Title: Schizosaccharomyces pombe Uncharacterized protein C23C4.09c (SPAC23C4.09c) [O13929]

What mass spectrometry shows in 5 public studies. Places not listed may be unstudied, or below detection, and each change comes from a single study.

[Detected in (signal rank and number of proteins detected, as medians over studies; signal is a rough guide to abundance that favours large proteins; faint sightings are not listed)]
- cultured cells — rank 1000 of 2400 (3 studies, 760 to 1500)

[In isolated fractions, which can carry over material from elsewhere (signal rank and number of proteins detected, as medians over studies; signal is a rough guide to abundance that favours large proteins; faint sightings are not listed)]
- cultured cells, culture medium — rank 480 of 2800 (1 study)

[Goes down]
- fission yeast p41-nmt1:slp1 cells grown in EMM | thiamine (6 h, slp1 repression) vs 0 h | 1.9× (n=4)
- Schizosaccharomyces pombe whole-cell lysates | phosphate-free medium for 8 h vs before starvation | 1.5×
- Schizosaccharomyces pombe whole-cell lysates | phosphate-free medium for 12 h vs before starvation | 1.6×
- Schizosaccharomyces pombe whole-cell lysates | phosphate-free medium for 24 h vs before starvation | 1.9×
- culture medium of Schizosaccharomyces pombe cells grown in defined synthetic medium for 12 h | phosphate starvation for 12 h vs phosphate-replete medium | 2.9× (n=3)